## CUS2, Cold sensitive U2 snRNA suppressor 2 in Saccharomyces cerevisiae

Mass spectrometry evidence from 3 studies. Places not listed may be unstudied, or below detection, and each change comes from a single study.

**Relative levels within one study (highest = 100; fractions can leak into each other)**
• fractions of cultured cells: 30 kDa filter retentate 100, 50 kDa filter retentate 91, 100 kDa filter retentate 19

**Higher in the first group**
• desiccated and rehydrated soluble fraction vs total lysate, in clarified lysate of Saccharomyces cerevisiae BY4742 cells from log-phase culture: 1.5× (n=3)

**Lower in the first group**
• oleate vs glucose as carbon source, in whole cells of Saccharomyces cerevisiae strain BY4741: quantified only in glucose (n=4)